## Bacillus subtilis resE (Sensor histidine kinase ResE)

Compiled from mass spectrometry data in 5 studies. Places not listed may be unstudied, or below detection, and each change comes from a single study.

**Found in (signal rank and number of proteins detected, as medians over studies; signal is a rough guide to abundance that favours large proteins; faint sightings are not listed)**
cultured cells — rank 900 of 1700 (4 studies, 630 to 1200)
pellicle biofilm — rank 1200 of 2500 (1 study)

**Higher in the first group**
transition phase vs late exponential phase, wild type — Bacillus subtilis 168 cells grown in LB — 2.7-fold (n=4)

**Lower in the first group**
3% ethanol (60 min) vs untreated, in stressosome deletion strain — Bacillus subtilis PY79 cells with clean deletion of rsbRA-rsbS and all other stressosome components — 1.5-fold (n=3)
3% ethanol (60 min) vs untreated, in rsbRA/rsbS stop-codon strain — Bacillus subtilis PY79 cells with stop codons in rsbRA and rsbS and deletion of other stressosome components — 2-fold (n=3)
20 h vs 8 h of biofilm growth — pellicle biofilm of Bacillus subtilis NCIB 3610 — 1.9-fold (n=3)